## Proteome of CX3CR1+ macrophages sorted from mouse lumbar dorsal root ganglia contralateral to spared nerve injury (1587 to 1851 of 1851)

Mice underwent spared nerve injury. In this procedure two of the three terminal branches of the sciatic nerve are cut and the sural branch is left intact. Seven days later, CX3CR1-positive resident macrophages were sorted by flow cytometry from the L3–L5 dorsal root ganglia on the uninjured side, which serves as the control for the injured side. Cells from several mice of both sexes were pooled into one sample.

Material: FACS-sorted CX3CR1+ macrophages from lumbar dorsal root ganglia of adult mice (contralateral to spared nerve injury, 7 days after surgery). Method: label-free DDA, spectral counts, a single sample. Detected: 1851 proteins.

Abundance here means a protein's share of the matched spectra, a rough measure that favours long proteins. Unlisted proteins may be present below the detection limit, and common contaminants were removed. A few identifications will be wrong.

rank	gene	protein name	share (%)
1587	Brix1	Ribosome biogenesis protein BRX1 homolog	0.016
1588	Erlin1	Erlin-1	0.016
1589	Pycr2	Pyrroline-5-carboxylate reductase 2	0.016
1590	Ezr	Ezrin	0.016
1591	Metap2	Methionine aminopeptidase 2	0.016
1592	H1-3	Histone H1.3	0.016
1593	Tpp1	Tripeptidyl-peptidase 1	0.016
1594	Cd163	Scavenger receptor cysteine-rich type 1 protein M130	0.016
1595	Dbt	Lipoamide acyltransferase component of branched-chain alpha-keto acid dehydrogenase complex, mitochondrial	0.016
1596	Rps12	Small ribosomal subunit protein eS12	0.016
1597	Srp72	Signal recognition particle subunit SRP72	0.016
1598	Rap2b	Ras-related protein Rap-2b	0.016
1599	Nek7	Serine/threonine-protein kinase Nek7	0.016
1600	Cyp4f3	Cytochrome P450 4F3	0.016
1601	Slc29a3	Equilibrative nucleoside transporter 3	0.016
1602	B2m	Beta-2-microglobulin	0.016
1603	Copg2	Coatomer subunit gamma-2	0.016
1604	Lpcat2	Lysophosphatidylcholine acyltransferase 2	0.016
1605	Pacs1	Phosphofurin acidic cluster sorting protein 1	0.016
1606	Myo9b	Unconventional myosin-IXb	0.016
1607	Timm44	Mitochondrial import inner membrane translocase subunit TIM44	0.016
1608	Ubr4	E3 ubiquitin-protein ligase UBR4	0.016
1609	Lactb2	Endoribonuclease LACTB2	0.016
1610	Jpt2	Jupiter microtubule associated homolog 2	0.016
1611	Fam107b	Protein FAM107B	0.016
1612	Cenpv	Centromere protein V	0.016
1613	Glb1l	Beta-galactosidase-1-like protein	0.016
1614	Gga1	ADP-ribosylation factor-binding protein GGA1	0.016
1615	Cnpy4	Protein canopy homolog 4	0.016
1616	Dstn	Destrin	0.016
1617	Pycr3	Pyrroline-5-carboxylate reductase 3	0.016
1618	Atp6v1f	V-type proton ATPase subunit F	0.016
1619	Necap2	Adaptin ear-binding coat-associated protein 2	0.016
1620	Wipf1	WAS/WASL-interacting protein family member 1	0.016
1621	Ist1	IST1 homolog	0.016
1622	Acsf3	Malonate--CoA ligase ACSF3, mitochondrial	0.016
1623	Uqcrq	Cytochrome b-c1 complex subunit 8	0.016
1624	Cisd1	CDGSH iron-sulfur domain-containing protein 1	0.016
1625	Cops8	COP9 signalosome complex subunit 8	0.016
1626	Rpl34	Large ribosomal subunit protein eL34	0.016
1627	Tnpo1	Transportin-1	0.016
1628	Uck1	Uridine-cytidine kinase 1	0.016
1629	Reep5	Receptor expression-enhancing protein 5	0.016
1630	Mknk1	MAP kinase-interacting serine/threonine-protein kinase 1	0.016
1631	Galk2	N-acetylgalactosamine kinase	0.016
1632	Peak1	Inactive tyrosine-protein kinase PEAK1	0.016
1633	Cadm4	Cell adhesion molecule 4	0.016
1634	Kgd4	Alpha-ketoglutarate dehydrogenase component 4	0.016
1635	Rheb	GTP-binding protein Rheb	0.016
1636	Txnrd1	Thioredoxin reductase 1, cytoplasmic	0.016
1637	Ptk2b	Protein-tyrosine kinase 2-beta	0.016
1638	Tubb6	Tubulin beta-6 chain	0.016
1639	Impa1	Inositol monophosphatase 1	0.016
1640	Trappc3	Trafficking protein particle complex subunit 3	0.016
1641	Hnrnph3	Heterogeneous nuclear ribonucleoprotein H3	0.016
1642	Cdk6	Cyclin-dependent kinase 6	0.016
1643	Ndufb3	NADH dehydrogenase [ubiquinone] 1 beta subcomplex subunit 3	0.016
1644	Commd3	COMM domain-containing protein 3	0.016
1645	Ssr1	Translocon-associated protein subunit alpha	0.016
1646	Nqo2	Ribosyldihydronicotinamide dehydrogenase [quinone]	0.016
1647	Rdh11	Retinol dehydrogenase 11	0.016
1648	Eif6	Eukaryotic translation initiation factor 6	0.016
1649	Bsg	Basigin	0.016
1650	Synj2bp	Synaptojanin-2-binding protein	0.016
1651	Bcas2	Pre-mRNA-splicing factor SPF27	0.016
1652	Dcaf7	DDB1- and CUL4-associated factor 7	0.016
1653	Prpsap2	Phosphoribosyl pyrophosphate synthase-associated protein 2	0.016
1654	Cars1	Cysteine--tRNA ligase, cytoplasmic	0.016
1655	Erp44	Endoplasmic reticulum resident protein 44	0.016
1656	Bcat2	Branched-chain-amino-acid aminotransferase, mitochondrial	0.016
1657	Iqsec1	IQ motif and SEC7 domain-containing protein 1	0.016
1658	Rbm17	Splicing factor 45	0.016
1659	Pigt	GPI-anchor transamidase component PIGT	0.016
1660	Tiprl	TIP41-like protein	0.016
1661	Cdc42bpb	Serine/threonine-protein kinase MRCK beta	0.016
1662	Eif4g2	Eukaryotic translation initiation factor 4 gamma 2	0.016
1663	Hpcal1	Hippocalcin-like protein 1	0.016
1664	Jak1	Tyrosine-protein kinase JAK1	0.016
1665	Klc1	Kinesin light chain 1	0.016
1666	Vps4a	Vacuolar protein sorting-associated protein 4A	0.016
1667	Gnai3	Guanine nucleotide-binding protein G(i) subunit alpha-3	0.016
1668	Usp8	Ubiquitin carboxyl-terminal hydrolase 8	0.016
1669	Plekho1	Pleckstrin homology domain-containing family O member 1	0.016
1670	Cpsf1	Cleavage and polyadenylation specificity factor subunit 1	0.016
1671	Tecr	Very-long-chain enoyl-CoA reductase	0.016
1672	Ptgr3	Prostaglandin reductase-3	0.016
1673	Gmppb	Mannose-1-phosphate guanylyltransferase catalytic subunit beta	0.016
1674	Mia3	Transport and Golgi organization protein 1 homolog	0.016
1675	Pgrmc2	Membrane-associated progesterone receptor component 2	0.016
1676	Dgkz	Diacylglycerol kinase zeta	0.016
1677	Rel	Proto-oncogene c-Rel	0.016
1678	Cul3	Cullin-3	0.016
1679	Apaf1	Apoptotic protease-activating factor 1	0.016
1680	Ubap2l	Ubiquitin-associated protein 2-like	0.016
1681	Ddx19a	ATP-dependent RNA helicase DDX19A	0.016
1682	Ddx6	Probable ATP-dependent RNA helicase DDX6	0.016
1683	Rprd1b	Regulation of nuclear pre-mRNA domain-containing protein 1B	0.016
1684	Ano6	Anoctamin-6	0.016
1685	Erbin	Erbin	0.016
1686	Hook3	Protein Hook homolog 3	0.016
1687	Irgm1	Immunity-related GTPase family M protein 1	0.016
1688	Dok3	Docking protein 3	0.016
1689	Hspa4l	Heat shock 70 kDa protein 4L	0.016
1690	Msh6	DNA mismatch repair protein Msh6	0.016
1691	Pold1	DNA polymerase delta catalytic subunit	0.016
1692	Casp3	Caspase-3	0.016
1693	Mical1	[F-actin]-monooxygenase MICAL1	0.016
1694	Rtn1	Reticulon-1	0.016
1695	Sec24b	SEC24 homolog B, COPII coat complex component	0.016
1696	Lamc1	Laminin subunit gamma-1	0.016
1697	Folh1	Glutamate carboxypeptidase 2	0.016
1698	Camk1	Calcium/calmodulin-dependent protein kinase type 1	0.016
1699	Mccc1	Methylcrotonoyl-CoA carboxylase subunit alpha, mitochondrial	0.016
1700	Fes	Tyrosine-protein kinase Fes/Fps	0.016
1701	Abi3	ABI gene family member 3	0.016
1702	Stt3b	Dolichyl-diphosphooligosaccharide--protein glycosyltransferase subunit STT3B	0.016
1703	Nlrx1	NLR family member X1	0.016
1704	Sin3a	Paired amphipathic helix protein Sin3a	0.016
1705	Ndufa13	NADH dehydrogenase [ubiquinone] 1 alpha subcomplex subunit 13	0.016
1706	Crocc	Rootletin	0.016
1707	Vps41	Vacuolar protein sorting-associated protein 41 homolog	0.016
1708	Hadh	Hydroxyacyl-coenzyme A dehydrogenase, mitochondrial	0.016
1709	Sh3gl1	Endophilin-A2	0.016
1710	Wdr81	WD repeat-containing protein 81	0.016
1711	Ahcyl1	S-adenosylhomocysteine hydrolase-like protein 1	0.016
1712	Adsl	Adenylosuccinate lyase	0.016
1713	Slc25a13	Electrogenic aspartate/glutamate antiporter SLC25A13, mitochondrial	0.016
1714	Sting1	Stimulator of interferon genes protein	0.016
1715	Rock1	Rho-associated protein kinase 1	0.016
1716	Ndufa4	Cytochrome c oxidase subunit NDUFA4	0.016
1717	Hfe	Hereditary hemochromatosis protein homolog	0.016
1718	Seh1l	Nucleoporin SEH1	0.016
1719	Mag	Myelin-associated glycoprotein	0.016
1720	Nap1l1	Nucleosome assembly protein 1-like 1	0.016
1721	Rab8a	Ras-related protein Rab-8A	0.016
1722	Agps	Alkyldihydroxyacetonephosphate synthase, peroxisomal	0.016
1723	Ptpre	Receptor-type tyrosine-protein phosphatase epsilon	0.016
1724	Sephs1	Selenide, water dikinase 1	0.016
1725	Cbl	E3 ubiquitin-protein ligase CBL	0.016
1726	Smarca2	SWI/SNF-related matrix-associated actin-dependent regulator of chromatin subfamily A member 2	0.016
1727	Lman2	Vesicular integral-membrane protein VIP36	0.016
1728	Pafah1b3	Platelet-activating factor acetylhydrolase IB subunit alpha1	0.016
1729	Nomo1	BOS complex subunit NOMO1	0.016
1730	Eif5b	Eukaryotic translation initiation factor 5B	0.016
1731	Ctbp1	C-terminal-binding protein 1	0.016
1732	Fdxr	NADPH:adrenodoxin oxidoreductase, mitochondrial	0.016
1733	Itgal	Integrin alpha-L	0.016
1734	Mri1	Methylthioribose-1-phosphate isomerase	0.016
1735	Spart	Spartin	0.016
1736	Ankrd13a	Ankyrin repeat domain-containing protein 13A	0.016
1737	Ppp1r9b	Neurabin-2	0.016
1738	Ndrg1	Protein NDRG1	0.016
1739	Pitrm1	Presequence protease, mitochondrial	0.016
1740	Abcb7	Iron-sulfur clusters transporter ABCB7, mitochondrial	0.016
1741	Tns3	Tensin-3	0.016
1742	Ptpn11	Tyrosine-protein phosphatase non-receptor type 11	0.016
1743	Arhgap9	ArhGAP9	0.016
1744	Sbds	Ribosome maturation protein SBDS	0.016
1745	Eef1b	Elongation factor 1-beta	0.016
1746	Nup155	Nuclear pore complex protein Nup155	0.016
1747	Dhrs7	Dehydrogenase/reductase SDR family member 7	0.016
1748	Npc2	NPC intracellular cholesterol transporter 2	0.016
1749	Mcm4	DNA replication licensing factor MCM4	0.016
1750	Osbpl11	Oxysterol-binding protein-related protein 11	0.016
1751	Oxsm	3-oxoacyl-[acyl-carrier-protein] synthase, mitochondrial	0.016
1752	Nrdc	Nardilysin	0.016
1753	Exoc8	Exocyst complex component 8	0.016
1754	Themis2	Protein THEMIS2	0.016
1755	Ifi35	Interferon-induced 35 kDa protein homolog	0.016
1756	Dcxr	L-xylulose reductase	0.016
1757	Vps39	Vam6/Vps39-like protein	0.016
1758	Hpf1	Histone PARylation factor 1	0.016
1759	Plaa	Phospholipase A-2-activating protein	0.016
1760	Cryz	Quinone oxidoreductase	0.016
1761	Brcc3	Lys-63-specific deubiquitinase BRCC36	0.016
1762	Lamp1	Lysosome-associated membrane glycoprotein 1	0.016
1763	Rrm1	Ribonucleoside-diphosphate reductase large subunit	0.016
1764	Tars1	Threonine--tRNA ligase 1, cytoplasmic	0.016
1765	Stx8	Syntaxin-8	0.016
1766	Dffa	DNA fragmentation factor subunit alpha	0.016
1767	Mta3	Metastasis-associated protein MTA3	0.016
1768	Srpra	Signal recognition particle receptor subunit alpha	0.016
1769	Ptgr2	Prostaglandin reductase 2	0.016
1770	Ilkap	Integrin-linked kinase-associated serine/threonine phosphatase 2C	0.016
1771	Rraga	Ras-related GTP-binding protein A	0.016
1772	Arhgef10l	Rho guanine nucleotide exchange factor 10-like protein	0.016
1773	Pi4k2a	Phosphatidylinositol 4-kinase type 2-alpha	0.016
1774	Mthfd1l	Monofunctional C1-tetrahydrofolate synthase, mitochondrial	0.016
1775	Eif3h	Eukaryotic translation initiation factor 3 subunit H	0.016
1776	Entpd2	Ectonucleoside triphosphate diphosphohydrolase 2	0.016
1777	Ppil4	Peptidyl-prolyl cis-trans isomerase-like 4	0.016
1778	Rsu1	Ras suppressor protein 1	0.016
1779	Zc3hav1	Zinc finger CCCH-type antiviral protein 1	0.016
1780	Pcmt1	Protein-L-isoaspartate(D-aspartate) O-methyltransferase	0.016
1781	Nfu1	NFU1 iron-sulfur cluster scaffold homolog, mitochondrial	0.016
1782	Agfg1	Arf-GAP domain and FG repeat-containing protein 1	0.016
1783	Fscn1	Fascin	0.016
1784	Hectd3	E3 ubiquitin-protein ligase HECTD3	0.016
1785	Stap1	Signal-transducing adaptor protein 1	0.016
1786	Lrrc57	Leucine-rich repeat-containing protein 57	0.016
1787	Iba57	Iron-sulfur cluster assembly factor IBA57, mitochondrial	0.016
1788	Fndc3a	Fibronectin type-III domain-containing protein 3A	0.016
1789	Sntb2	Beta-2-syntrophin	0.016
1790	Syne3	Nesprin-3	0.016
1791	Foxk1	Forkhead box protein K1	0.016
1792	Atp6v1c1	V-type proton ATPase subunit C 1	0.016
1793	Npc1	NPC intracellular cholesterol transporter 1	0.016
1794	Fkbp8	Peptidyl-prolyl cis-trans isomerase FKBP8	0.016
1795	Sart1	U4/U6.U5 tri-snRNP-associated protein 1	0.016
1796	Ndufv2	NADH dehydrogenase [ubiquinone] flavoprotein 2, mitochondrial	0.016
1797	Nek9	Serine/threonine-protein kinase Nek9	0.016
1798	Hsdl1	Inactive hydroxysteroid dehydrogenase-like protein 1	0.016
1799	QNG1	Queuosine 5'-phosphate N-glycosylase/hydrolase	0.016
1800	Dpm1	Dolichol-phosphate mannosyltransferase subunit 1	0.016
1801	Psma4	Proteasome subunit alpha type-4	0.016
1802	Txnrd2	Thioredoxin reductase 2, mitochondrial	0.016
1803	Lactb	Serine beta-lactamase-like protein LACTB, mitochondrial	0.016
1804	Hnrnpdl	Heterogeneous nuclear ribonucleoprotein D-like	0.016
1805	Ifi205a	Interferon-activable protein 205-A	0.016
1806	Mccc2	Methylcrotonoyl-CoA carboxylase beta chain, mitochondrial	0.016
1807	Uba2	SUMO-activating enzyme subunit 2	0.016
1808	Cpsf6	Cleavage and polyadenylation specificity factor subunit 6	0.016
1809	Actn1	Alpha-actinin-1	0.016
1810	Scfd1	Sec1 family domain-containing protein 1	0.016
1811	Strn	Striatin	0.016
1812	Ampd3	AMP deaminase 3	0.016
1813	Specc1	Cytospin-B	0.016
1814	Bcap31	B-cell receptor-associated protein 31	0.016
1815	Pla2g15	Lysosomal phospholipase A and acyltransferase	0.016
1816	Sp100	Nuclear autoantigen Sp-100	0.016
1817	Gbp7	Guanylate-binding protein 7	0.016
1818	Tlr2	Toll-like receptor 2	0.016
1819	Hspb1	Heat shock protein beta-1	0.016
1820	Adh5	Alcohol dehydrogenase class-3	0.016
1821	Vps25	Vacuolar protein-sorting-associated protein 25	0.016
1822	Aldh7a1	Alpha-aminoadipic semialdehyde dehydrogenase	0.016
1823	Tom1	Target of Myb1 membrane trafficking protein	0.016
1824	Osbp	Oxysterol-binding protein 1	0.016
1825	Faf2	FAS-associated factor 2	0.016
1826	Eml4	Echinoderm microtubule-associated protein-like 4	0.016
1827	Ppox	Protoporphyrinogen oxidase	0.016
1828	Hsd17b12	Very-long-chain 3-oxoacyl-CoA reductase	0.016
1829	Fcrl2	Fc receptor-like S, scavenger receptor	0.016
1830	Atp1b1	Sodium/potassium-transporting ATPase subunit beta-1	0.016
1831	Tpm3	Tropomyosin alpha-3 chain	0.016
1832	P2rx4	P2X purinoceptor 4	0.016
1833	Coasy	Bifunctional coenzyme A synthase	0.016
1834	Ubqln1	Ubiquilin-1	0.016
1835	Wwp1	NEDD4-like E3 ubiquitin-protein ligase WWP1	0.016
1836	Enpp4	Bis(5'-adenosyl)-triphosphatase enpp4	0.016
1837	Tbl1x	F-box-like/WD repeat-containing protein TBL1X	0.016
1838	Luc7l3	Luc7-like protein 3	0.016
1839	Ada	Adenosine deaminase	0.016
1840	Lgals8	Galectin-8	0.016
1841	Naca	Nascent polypeptide-associated complex subunit alpha, muscle-specific form	0.016
1842	Rangap1	Ran GTPase-activating protein 1	0.016
1843	Amdhd2	N-acetylglucosamine-6-phosphate deacetylase	0.016
1844	Rab5a	Ras-related protein Rab-5A	0.016
1845	Mat2b	Methionine adenosyltransferase 2 subunit beta	0.016
1846	Serbp1	SERPINE1 mRNA-binding protein 1	0.016
1847	Gltp	Glycolipid transfer protein	0.016
1848	Atp5pf	ATP synthase peripheral stalk subunit F6, mitochondrial	0.016
1849	Khdrbs1	KH domain-containing, RNA-binding, signal transduction-associated protein 1	0.016
1850	Pfdn4	Prefoldin subunit 4	0.016
1851	Mtmr1	Phosphatidylinositol-3-phosphate phosphatase MTMR1	0.016